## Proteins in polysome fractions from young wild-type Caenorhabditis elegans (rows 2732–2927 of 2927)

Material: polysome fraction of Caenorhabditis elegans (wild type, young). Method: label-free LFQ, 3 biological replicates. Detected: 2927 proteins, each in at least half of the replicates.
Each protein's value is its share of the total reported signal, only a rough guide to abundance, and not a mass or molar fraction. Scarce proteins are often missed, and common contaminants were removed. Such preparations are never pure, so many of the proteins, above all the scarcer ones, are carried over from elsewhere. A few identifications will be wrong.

| rank | gene name | protein id | description | share (ppm) | found in |
| --- | --- | --- | --- | --- | --- |
| 2732 | rig-3 | Q18806 | Neuronal immunoglobulin domain-containing protein rig-3 | 5.8 | 2/3 |
| 2733 | ptc-3 | H2L0G5 | Protein patched homolog 3 | 5.8 | 2/3 |
| 2734 | ttb-1 | O16991 | Transcription initiation factor IIB | 5.7 | 2/3 |
| 2735 | smc-5 | Q18237 | Structural maintenance of chromosomes protein 5 | 5.7 | 2/3 |
| 2736 | tag-273 | Q86CZ7 | LIM zinc-binding domain-containing protein | 5.7 | 3/3 |
| 2737 | CELE_Y37D8A.19 | Q9XWU9 | Secreted protein | 5.7 | 2/3 |
| 2738 | ddx-10 | Q9N478 | ATP-dependent RNA helicase | 5.7 | 2/3 |
| 2739 | 3E324 | G5EEZ4 | WD repeat-containing protein 55 | 5.7 | 3/3 |
| 2740 | nas-11 | Q21432 | Zinc metalloproteinase nas-11 | 5.7 | 2/3 |
| 2741 | C17G10.1 | Q09973 | uS12 prolyl 3-hydroxylase | 5.7 | 2/3 |
| 2742 | snu-66 | O01524 | SNU (Yeast Small NUclear ribonucleoprotein associated) homolog | 5.7 | 3/3 |
| 2743 | gfi-2 | P90902 | ANK_REP_REGION domain-containing protein | 5.7 | 3/3 |
| 2744 | riok-3 | P34649 | Serine/threonine-protein kinase RIO3 | 5.7 | 2/3 |
| 2745 | CELE_E04F6.8 | Q19063 | Cuticle protein | 5.6 | 3/3 |
| 2746 | CELE_F53G12.8 | O01800 | Uncharacterized protein | 5.6 | 2/3 |
| 2747 | ttc-37 | Q9BKR2 | TPR_REGION domain-containing protein | 5.6 | 2/3 |
| 2748 | CELE_Y14H12B.2 | Q9TYP8 | SPK domain-containing protein | 5.6 | 2/3 |
| 2749 | ctsa-1.2 | P52715 | Serine carboxypeptidase ctsa-1.2 | 5.6 | 3/3 |
| 2750 | ttr-26 | Q9XXR5 | Transthyretin-like family protein | 5.5 | 2/3 |
| 2751 | R74.7 | Q22031 | Putative tRNA (cytidine(32)/guanosine(34)-2'-O)-methyltransferase | 5.5 | 2/3 |
| 2752 | C29F5.1 | Q18310 | START domain-containing protein | 5.5 | 2/3 |
| 2753 | lin-5 | P45970 | Spindle apparatus protein lin-5 | 5.5 | 2/3 |
| 2754 | B0252.5 | Q10918 | Uncharacterized protein B0252.5 | 5.5 | 2/3 |
| 2755 | vsra-1 | Q9XVF1 | Piwi domain-containing protein | 5.5 | 3/3 |
| 2756 | morc-1 | Q23243 | ATPase morc-1 | 5.5 | 2/3 |
| 2757 | trm-2a | Q9N5L0 | tRNA (uracil(54)-C(5))-methyltransferase | 5.5 | 3/3 |
| 2758 | CELE_Y23H5B.5 | Q9N477 | U3 small nucleolar RNA-associated protein 15 homolog | 5.5 | 2/3 |
| 2759 | ragc-1 | G5EGB3 | Ras-related GTP-binding protein C | 5.4 | 2/3 |
| 2760 | rsr-2 | Q9U213 | SRRM2 protein homolog rsr-2 | 5.4 | 2/3 |
| 2761 | dnj-30 | Q95Y44 | J domain-containing protein | 5.4 | 2/3 |
| 2762 | mrps-6 | O61791 | Small ribosomal subunit protein bS6m | 5.4 | 2/3 |
| 2763 | zen-4 | G5EC43 | Kinesin-like protein | 5.4 | 2/3 |
| 2764 | ethe-1 | O17636 | Metallo-beta-lactamase domain-containing protein | 5.4 | 2/3 |
| 2765 | strl-1 | O17883 | Steroidogenic acute regulatory-like protein 1 | 5.4 | 2/3 |
| 2766 | ced-4 | P30429 | Cell death protein 4 | 5.4 | 2/3 |
| 2767 | rbm-39 | Q8MXS6 | RRM domain-containing protein | 5.4 | 2/3 |
| 2768 | brap-2 | Q95QN6 | BRCA1-associated protein homolog 2 | 5.3 | 2/3 |
| 2769 | catp-3 | O16331 | Cation-transporting P-type ATPase N-terminal domain-containing protein | 5.3 | 3/3 |
| 2770 | vps-22 | Q18258 | Vacuolar-sorting protein SNF8 | 5.3 | 2/3 |
| 2771 | gcy-28 | Q86GV3 | Receptor-type guanylate cyclase gcy-28 | 5.3 | 3/3 |
| 2772 | CELE_Y116A8C.30 | Q9U2S7 | NADH dehydrogenase [ubiquinone] 1 alpha subcomplex subunit 12 | 5.3 | 3/3 |
| 2773 | ugt-15 | Q18629 | UDP-glucuronosyltransferase | 5.3 | 3/3 |
| 2774 | F44E2.9 | Q9GQ63 | Uncharacterized protein F44E2.9 | 5.3 | 3/3 |
| 2775 | CELE_T09F3.2 | G5EEG6 | Carrier protein (C2) | 5.3 | 2/3 |
| 2776 | sec-16a.2 | A0A4V0IKA6 | Protein transport protein sec16 | 5.2 | 3/3 |
| 2777 | nfx-1 | Q18034 | Transcriptional repressor NF-X1 homolog | 5.2 | 2/3 |
| 2778 | CELE_K03H1.12 | Q9XVX7 | Wsv008 | 5.2 | 3/3 |
| 2779 | B0205.10 | O61747 | Uncharacterized protein | 5.2 | 2/3 |
| 2780 | nhr-49 | O45666 | Nuclear hormone receptor family member nhr-49 | 5.2 | 3/3 |
| 2781 | parp-1 | Q9N4H4 | Poly [ADP-ribose] polymerase 1 | 5.2 | 3/3 |
| 2782 | unc-37 | O02482 | Transcription factor unc-37 | 5.2 | 2/3 |
| 2783 | CELE_F52C12.2 | Q95X18 | Probable ribosome biogenesis protein CELE_F52C12.2 | 5.1 | 3/3 |
| 2784 | CELE_T24G10.2 | Q22749 | DM2 domain-containing protein | 5.1 | 2/3 |
| 2785 | CELE_ZK616.3 | V6CJI3 | CHCH domain-containing protein | 5.1 | 3/3 |
| 2786 | ssl-1 | Q9NEL2 | Helicase ssl-1 | 5.1 | 3/3 |
| 2787 | sqv-8 | Q09363 | Galactosylgalactosylxylosylprotein 3-beta-glucuronosyltransferase sqv-8 | 5.1 | 2/3 |
| 2788 | C47E12.2 | Q18683 | ADP/ATP translocase | 5.1 | 2/3 |
| 2789 | swan-1 | Q93758 | WD_REPEATS_REGION domain-containing protein | 5 | 3/3 |
| 2790 | rha-2 | P34305 | Putative ATP-dependent RNA helicase rha-2 | 5 | 2/3 |
| 2791 | skr-2 | G5EDD8 | Skp1-related protein | 5 | 2/3 |
| 2792 | pnpt-1 | Q965N3 | polyribonucleotide nucleotidyltransferase | 5 | 2/3 |
| 2793 | mpst-3 | Q9XTW9 | Sulfurtransferase | 4.9 | 2/3 |
| 2794 | pad-1 | Q9XW10 | Protein pad-1 | 4.9 | 2/3 |
| 2795 | prmt-9 | O02325 | PRotein arginine MethylTransferase | 4.9 | 3/3 |
| 2796 | CELE_F22G12.4 | O45398 | ANK_REP_REGION domain-containing protein | 4.9 | 3/3 |
| 2797 | wdr-4 | Q23232 | tRNA (guanine-N(7)-)-methyltransferase non-catalytic subunit | 4.9 | 2/3 |
| 2798 | rab-39 | Q18969 | Ras-related protein rab-39 | 4.8 | 3/3 |
| 2799 | pkc-2 | P90980 | Protein kinase C-like 2 | 4.8 | 2/3 |
| 2800 | ugt-31 | Q86S61 | glucuronosyltransferase | 4.8 | 2/3 |
| 2801 | dhs-14 | Q9N5G3 | DeHydrogenases, Short chain | 4.8 | 2/3 |
| 2802 | B0041.8 | Q95R19 | Plus3 domain-containing protein | 4.8 | 2/3 |
| 2803 | tth-1 | O17389 | Thymosin beta | 4.8 | 3/3 |
| 2804 | swsn-2.2 | O02101 | SWI/SNF chromatin-remodeling accessory subunit 2 | 4.8 | 2/3 |
| 2805 | fnta-1 | O44501 | Protein farnesyltransferase/geranylgeranyltransferase type-1 subunit alpha | 4.8 | 2/3 |
| 2806 | pept-2 | Q17758 | Peptide transporter family 2 | 4.7 | 2/3 |
| 2807 | gss-1 | Q21549 | Glutathione synthetase | 4.7 | 2/3 |
| 2808 | trx-4 | Q9TXY8 | Thioredoxin | 4.7 | 2/3 |
| 2809 | CELE_K02B7.3 | A5Z2W7 | Phage protein | 4.6 | 2/3 |
| 2810 | gtf-2f1 | Q17558 | Transcription initiation factor IIF subunit alpha | 4.6 | 2/3 |
| 2811 | ZK1127.5 | Q23400 | Probable RNA 3'-terminal phosphate cyclase-like protein | 4.6 | 2/3 |
| 2812 | trr-1 | G5EEV2 | Transcription-associated protein 1 | 4.6 | 3/3 |
| 2813 | npp-27 | Q9GYR0 | C3HC-type domain-containing protein | 4.6 | 2/3 |
| 2814 | rha-1 | Q22307 | ATP-dependent RNA helicase A | 4.6 | 2/3 |
| 2815 | klp-19 | O45935 | Kinesin-like protein klp-19 | 4.6 | 2/3 |
| 2816 | CELE_Y75B8A.24 | Q9XW63 | 1-phosphatidylinositol 4-kinase | 4.5 | 2/3 |
| 2817 | pho-11 | Q09451 | Putative acid phosphatase 11 | 4.5 | 2/3 |
| 2818 | mat-3 | Q19294 | Cell division cycle protein 23 homolog | 4.5 | 2/3 |
| 2819 | cyp-34a8 | O44658 | CYtochrome P450 family | 4.5 | 2/3 |
| 2820 | cbs-1 | G5EFH8 | Cystathionine beta-synthase cbs-1 | 4.5 | 2/3 |
| 2821 | mrp-3 | Q19048 | ABC transmembrane type-1 domain-containing protein | 4.5 | 2/3 |
| 2822 | bre-1 | Q18801 | GDP-mannose 4,6 dehydratase 1 | 4.5 | 2/3 |
| 2823 | lmtr-3 | Q8WQG5 | Late endosomal/lysosomal adaptor and MAPK and MTOR activator 5 | 4.5 | 2/3 |
| 2824 | F21D5.5 | Q19683 | Uncharacterized protein F21D5.5 | 4.4 | 2/3 |
| 2825 | cmtr-1 | Q9NAA5 | Cap-specific mRNA (nucleoside-2'-O-)-methyltransferase 1 | 4.4 | 2/3 |
| 2826 | C33G3.4 | Q93324 | Probable beta-mannosidase | 4.4 | 3/3 |
| 2827 | par-1 | Q9TW45 | Serine/threonine-protein kinase par-1 | 4.4 | 2/3 |
| 2828 | CELE_T10E9.14 | A0A1X7RBI4 | K Homology domain-containing protein | 4.4 | 2/3 |
| 2829 | natc-2 | O16486 | N-terminal methionine N(alpha)-acetyltransferase NatC | 4.4 | 2/3 |
| 2830 | CELE_H34I24.2 | O76672 | CUB domain-containing protein | 4.3 | 2/3 |
| 2831 | CELE_Y7A9A.1 | O18256 | Gamma-glutamyltranspeptidase 1 | 4.3 | 2/3 |
| 2832 | disl-2 | Q09568 | DIS3-like exonuclease 2 | 4.3 | 2/3 |
| 2833 | itsn-1 | Q9U2T9 | Intersectin-1 | 4.3 | 2/3 |
| 2834 | toca-1 | Q19253 | Transducer of Cdc42-dependent actin assembly protein 1 homolog | 4.3 | 2/3 |
| 2835 | gst-5 | Q09596 | Probable glutathione S-transferase 5 | 4.2 | 2/3 |
| 2836 | eppl-1 | P91408 | Ethanolamine-phosphate phospho-lyase homolog 1 | 4.2 | 2/3 |
| 2837 | acs-19 | Q65ZB8 | Acetyl-coenzyme A synthetase | 4.2 | 2/3 |
| 2838 | ehbp-1 | G5ECW3 | EH domain-binding protein 1 | 4.2 | 2/3 |
| 2839 | clik-3 | O61848 | CaLponIn-liKe proteins | 4.2 | 2/3 |
| 2840 | lec-12 | A0A0K3AVE8 | Galectin | 4.2 | 2/3 |
| 2841 | ubr-4 | O01808 | UBR-type domain-containing protein | 4.2 | 2/3 |
| 2842 | ver-3 | Q21038 | Tyrosine-protein kinase receptor ver-3 | 4.1 | 2/3 |
| 2843 | luc-7L | Q09217 | LUC7-related splicing factor homolog | 4.1 | 2/3 |
| 2844 | ints-6 | H2KZC8 | VWFA domain-containing protein | 4.1 | 2/3 |
| 2845 | emb-27 | G5EG38 | Cell division cycle protein 16 homolog | 4.1 | 2/3 |
| 2846 | lmd-3 | A0A486WTT8 | Oxidation resistance protein 1 | 4.1 | 3/3 |
| 2847 | tyr-4 | O01497 | ShKT domain-containing protein | 4.1 | 2/3 |
| 2848 | gop-2 | P46577 | GPN-loop GTPase 1 | 4 | 2/3 |
| 2849 | fahd-1 | P34673 | Oxaloacetate tautomerase fahd-1, mitochondrial | 4 | 2/3 |
| 2850 | dtmk-1 | Q22018 | Thymidylate kinase | 4 | 2/3 |
| 2851 | ifc-2 | Q21067 | Intermediate filament protein ifc-2 | 4 | 2/3 |
| 2852 | rpa-2 | Q95Y97 | Replication protein A C-terminal domain-containing protein | 3.9 | 2/3 |
| 2853 | CELE_Y105E8A.11 | Q9NEY7 | BolA-like protein 3 | 3.9 | 2/3 |
| 2854 | F12F6.7 | Q19366 | Probable DNA polymerase delta small subunit | 3.9 | 3/3 |
| 2855 | pqbp-1.1 | O16786 | WW domain-containing protein | 3.9 | 2/3 |
| 2856 | dhs-1 | P91013 | Retinol dehydrogenase 12-like | 3.9 | 2/3 |
| 2857 | mrck-1 | O01583 | Serine/threonine-protein kinase mrck-1 | 3.8 | 3/3 |
| 2858 | sbds-1 | Q23202 | Ribosome maturation protein SBDS | 3.8 | 2/3 |
| 2859 | vps-32.1 | Q18886 | Charged multivesicular body protein 4b | 3.8 | 2/3 |
| 2860 | crn-2 | G5EG18 | Deoxyribonuclease TATDN1 | 3.8 | 2/3 |
| 2861 | bgal-1 | Q27526 | Beta-galactosidase | 3.8 | 2/3 |
| 2862 | mrps-2 | O17004 | Small ribosomal subunit protein uS2m | 3.8 | 2/3 |
| 2863 | pole-4 | Q9NAC5 | Transcription factor CBF/NF-Y/archaeal histone domain-containing protein | 3.7 | 3/3 |
| 2864 | fut-6 | G5EEE1 | Alpha-(1,3)-fucosyltransferase fut-6 | 3.6 | 2/3 |
| 2865 | vps-34 | Q9TXI7 | Phosphatidylinositol 3-kinase catalytic subunit type 3 | 3.6 | 2/3 |
| 2866 | CELE_T13F3.8 | Q564Q7 | Uncharacterized protein | 3.6 | 2/3 |
| 2867 | cyc-2.2 | Q23240 | Probable cytochrome c 2.2 | 3.6 | 2/3 |
| 2868 | unc-95 | Q9NEZ5 | LIM domain-containing protein unc-95 | 3.6 | 2/3 |
| 2869 | CELE_Y37E11B.10 | Q9TYM8 | BRCT domain-containing protein | 3.6 | 2/3 |
| 2870 | syd-2 | Q21049 | Liprin-alpha | 3.5 | 2/3 |
| 2871 | srgp-1 | Q19370 | Rho-GAP domain-containing protein | 3.5 | 2/3 |
| 2872 | pkc-3 | Q19266 | Protein kinase C-like 3 | 3.5 | 2/3 |
| 2873 | kle-2 | P34341 | Condensin-2 complex subunit kle-2 | 3.5 | 2/3 |
| 2874 | cest-33 | Q07085 | Esterase cest-33 | 3.4 | 2/3 |
| 2875 | bli-1 | Q09457 | Cuticle collagen bli-1 | 3.4 | 2/3 |
| 2876 | tag-225 | Q21265 | Putative metalloproteinase inhibitor tag-225 | 3.4 | 2/3 |
| 2877 | mdt-22 | Q23679 | Mediator of RNA polymerase II transcription subunit 22 | 3.3 | 2/3 |
| 2878 | trd-1 | P41842 | Tetratricopeptide repeat-containing protein trd-1 | 3.3 | 2/3 |
| 2879 | bam-2 | G5ECL4 | Neurexin-related protein bam-2 | 3.3 | 2/3 |
| 2880 | CELE_ZC434.9 | Q7JLE3 | ShKT domain-containing protein | 3.2 | 2/3 |
| 2881 | unc-1 | Q21190 | Protein unc-1 | 3.2 | 2/3 |
| 2882 | CELE_F02D8.4 | G5EC96 | Peptidase M14 carboxypeptidase A domain-containing protein | 3.2 | 2/3 |
| 2883 | mnp-1 | P46557 | Matrix non-peptidase homolog 1 | 3.2 | 2/3 |
| 2884 | mmaa-1 | Q22111 | Methylmalonic aciduria type A homolog, mitochondrial | 3.1 | 2/3 |
| 2885 | tat-1 | Q9U280 | Phospholipid-transporting ATPase tat-1 | 3.1 | 2/3 |
| 2886 | R107.2 | P32740 | ATP-dependent (S)-NAD(P)H-hydrate dehydratase | 3.1 | 2/3 |
| 2887 | T16G12.1 | Q22531 | Putative aminopeptidase-2 | 3.1 | 2/3 |
| 2888 | rpap-2 | P30641 | Putative RNA polymerase II subunit B1 CTD phosphatase rpap-2 | 3.1 | 2/3 |
| 2889 | C32E8.4 | P91126 | Uncharacterized protein | 3.1 | 2/3 |
| 2890 | exos-7 | G5EDS8 | Ribosomal RNA-processing protein 42 | 3.1 | 2/3 |
| 2891 | hmp-1 | P90947 | Alpha-catenin-like protein hmp-1 | 3.1 | 2/3 |
| 2892 | bet-2 | Q20948 | Bromo domain-containing protein | 3 | 2/3 |
| 2893 | ekl-6 | Q22528 | RTP1_C1 domain-containing protein | 3 | 2/3 |
| 2894 | gly-11 | Q7K755 | Putative polypeptide N-acetylgalactosaminyltransferase 11 | 3 | 2/3 |
| 2895 | CELE_M106.3 | Q0G839 | Prostaglandin reductase 2 | 3 | 2/3 |
| 2896 | mtm-3 | Q22712 | Phosphatidylinositol-3,5-bisphosphate 3-phosphatase MTMR3 | 3 | 2/3 |
| 2897 | dab-1 | Q8I4G9 | PID domain-containing protein | 3 | 2/3 |
| 2898 | glc-2 | Q17328 | Glutamate-gated chloride channel subunit beta | 3 | 2/3 |
| 2899 | tep-1 | O46015 | TEP1-F | 3 | 2/3 |
| 2900 | sqv-2 | Q9N491 | Beta-1,3-galactosyltransferase sqv-2 | 3 | 2/3 |
| 2901 | CELE_Y71H2AM.1 | Q9BL28 | N(6)-L-threonylcarbamoyladenine synthase | 2.9 | 2/3 |
| 2902 | mec-7 | P12456 | Tubulin beta-1 chain | 2.9 | 2/3 |
| 2903 | ptr-23 | G5EE13 | SSD domain-containing protein | 2.9 | 2/3 |
| 2904 | C49A9.9 | Q9BKP7 | FHA domain-containing protein | 2.9 | 2/3 |
| 2905 | sqst-1 | Q22436 | ZZ-type domain-containing protein | 2.9 | 3/3 |
| 2906 | lys-7 | O16202 | Lysozyme-like protein 7 | 2.8 | 2/3 |
| 2907 | noa-1 | Q9U285 | G domain-containing protein | 2.8 | 2/3 |
| 2908 | CELE_R10E4.1 | Q21899 | BTB domain-containing protein | 2.8 | 2/3 |
| 2909 | C37H5.13 | Q95Q68 | Acyl-coenzyme A thioesterase 8 | 2.8 | 2/3 |
| 2910 | vps-18 | Q23194 | Vacuolar protein sorting-associated protein 18 homolog | 2.7 | 2/3 |
| 2911 | C02D5.2 | P34276 | GILT-like protein C02D5.2 | 2.7 | 2/3 |
| 2912 | F25B5.6 | Q09509 | Putative folylpolyglutamate synthase | 2.7 | 2/3 |
| 2913 | pdzd-8 | A0A486WXK7 | PDZ Domain containing | 2.7 | 2/3 |
| 2914 | efl-1 | G5EF11 | E2F/DP family winged-helix DNA-binding domain-containing protein | 2.6 | 2/3 |
| 2915 | ZK688.5 | P34675 | Uncharacterized protein ZK688.5 | 2.6 | 2/3 |
| 2916 | dhs-21 | Q21929 | L-xylulose reductase | 2.6 | 2/3 |
| 2917 | CELE_F13G3.10 | G5ECC1 | Nascent polypeptide-associated complex subunit alpha-like UBA domain-containing protein | 2.6 | 2/3 |
| 2918 | F15G9.1 | Q10033 | Uncharacterized protein F15G9.1 | 2.5 | 2/3 |
| 2919 | skr-4 | Q9U1Y9 | Skp1-related protein | 2.4 | 2/3 |
| 2920 | CELE_T04A11.1 | G5EG50 | Phenazine biosynthesis-like domain-containing protein | 2.4 | 2/3 |
| 2921 | usp-39 | O44787 | Ubiquitin carboxyl-terminal hydrolase 39 | 2.4 | 2/3 |
| 2922 | apl-1 | Q10651 | Amyloid-beta-like protein | 2.3 | 2/3 |
| 2923 | CELE_M01G12.9 | O62317 | Decapping nuclease | 2.2 | 2/3 |
| 2924 | symk-1 | O16929 | DUF3453 domain-containing protein | 2 | 2/3 |
| 2925 | hsp-43 | H2KYS1 | SHSP domain-containing protein | 1.7 | 2/3 |
| 2926 | anat-1 | G4S185 | N-acetyltransferase domain-containing protein | 1.5 | 2/3 |
| 2927 | srr-4 | O44618 | Serpentine Receptor, class R | 1.1 | 2/3 |